## Bacillus subtilis Putative peroxiredoxin YkuU (ykuU) [O34564]

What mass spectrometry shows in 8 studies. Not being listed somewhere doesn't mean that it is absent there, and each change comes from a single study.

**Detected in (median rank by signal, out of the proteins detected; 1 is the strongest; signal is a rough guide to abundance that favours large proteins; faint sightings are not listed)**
* spores | #220 of 1300 (1 study)
* spores and germinating cells | #410 of 1500 (1 study)
* pellicle biofilm | #1000 of 2500 (1 study)
* cultured cells | #930 of 1700 (4 studies, 720 to 1400)

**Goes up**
* 3% ethanol (60 min) vs untreated [Bacillus subtilis PY79 wild-type cells]: 2.2× (n=3)
* 3% ethanol (60 min) vs untreated, in stressosome deletion strain [Bacillus subtilis PY79 cells with clean deletion of rsbRA-rsbS and all other stressosome components]: 1.8× (n=3)
* 3% ethanol (60 min) vs untreated, in rsbRA/rsbS stop-codon strain [Bacillus subtilis PY79 cells with stop codons in rsbRA and rsbS and deletion of other stressosome components]: 3.3× (n=3)
* 60 min at 54 °C vs before heat shock, ymcA deletion [Bacillus subtilis cultures grown in LB medium at 37 °C]: 3.3× (n=3)
* transition phase vs late exponential phase, wild type [Bacillus subtilis 168 cells grown in LB]: 3.3× (n=4)
* transition phase vs late exponential phase, ymcA deletion [Bacillus subtilis 168 cells grown in LB]: 1.7× (n=4)
* transition phase vs late exponential phase, (p)ppGpp0 mutant [Bacillus subtilis 168 cells grown in LB]: 2.3× (n=4)
* 20 h vs 8 h of biofilm growth [pellicle biofilm of Bacillus subtilis NCIB 3610]: 3.3× (n=3)
* 32 h vs 8 h of biofilm growth [pellicle biofilm of Bacillus subtilis NCIB 3610]: 4.1× (n=3)